**Canis lupus RER1 – Protein RER1**

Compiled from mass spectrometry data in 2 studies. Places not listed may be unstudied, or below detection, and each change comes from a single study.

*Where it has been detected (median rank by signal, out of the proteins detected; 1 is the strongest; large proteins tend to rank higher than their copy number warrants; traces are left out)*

* endothelial colony-forming cells [rank 1700 of 7200 (1 study)]

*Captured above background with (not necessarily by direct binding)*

* claudin 15 pull-down vs GFP alone — anti-GFP pull-downs from MDCK-C7 cells expressing tagged human claudins or GFP — 3.8× (n=4)
* claudin 18.1 pull-down vs GFP alone — anti-GFP pull-downs from MDCK-C7 cells expressing tagged human claudins or GFP — 2.4× (n=4)
* claudin 18.2 pull-down vs GFP alone — anti-GFP pull-downs from MDCK-C7 cells expressing tagged human claudins or GFP — 2.1× (n=4)